Cold agitated versus room-temperature storage of human platelet concentrates: metabolites at day 14

Pooled buffy-coat platelet concentrates in plasma were split into matched units and kept for 14 days, either at 4 °C with agitation or at 22 °C with agitation. Fourteen days is well beyond the 5–7-day limit for room-temperature platelets. Whole concentrate, including plasma, was extracted and analysed by negative-ion LC-MS.

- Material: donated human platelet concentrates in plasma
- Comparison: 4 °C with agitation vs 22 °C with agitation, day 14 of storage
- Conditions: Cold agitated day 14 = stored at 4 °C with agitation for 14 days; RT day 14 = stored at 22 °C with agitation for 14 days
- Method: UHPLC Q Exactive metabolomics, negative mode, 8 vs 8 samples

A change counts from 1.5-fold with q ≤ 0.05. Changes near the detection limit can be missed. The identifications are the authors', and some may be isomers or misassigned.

Of 68 compounds compared, 11 were higher and 9 lower in “Cold agitated day 14” than in “RT day 14”.

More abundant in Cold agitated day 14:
Ribose 1-phosphate: 3.4x, 8/8 agree; 5,6-Dihydrothymine: 3.2x, 8/8 agree; Inosine: 2.9x, 8/8 agree; Butyric acid: 2.3x, 8/8 agree; N-Acetylneuraminic acid: 2.3x, 8/8 agree; 2-Methyleneglutaric acid: 1.8x, 8/8 agree; UMP: 1.8x, 7/8 agree; Glucose: 1.7x, 8/8 agree; Glucono-1,5-lactone: 1.6x, 8/8 agree; Ascorbic acid: 1.6x, 8/8 agree; Ribose: 1.6x, 8/8 agree.

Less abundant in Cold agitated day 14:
Mannitol: 2.4x, 8/8 agree; FA 20:4: 1.8x, 8/8 agree; N-Succinyl-glutamate 5-semialdehyde: 1.8x, 8/8 agree; UDP-N-acetylglucosamine: 1.7x, 8/8 agree; Caprylic acid: 1.7x, 8/8 agree; 2-Oxoglutaric acid: 1.6x, 8/8 agree; 10-Hydroxydecanoic acid: 1.6x, 8/8 agree; Lauric acid: 1.5x, 7/8 agree; Capric acid: 1.5x, 8/8 agree.

Glucose is 1.7-fold and ascorbic acid 1.6-fold higher after cold storage, consistent with slower glucose consumption and less oxidation. Ribose 1-phosphate, inosine and 5,6-dihydrothymine are about 3-fold higher. Medium-chain fatty acids (caprylic, capric, lauric and 10-hydroxydecanoic), FA 20:4 and 2-oxoglutarate are lower than after two weeks at room temperature.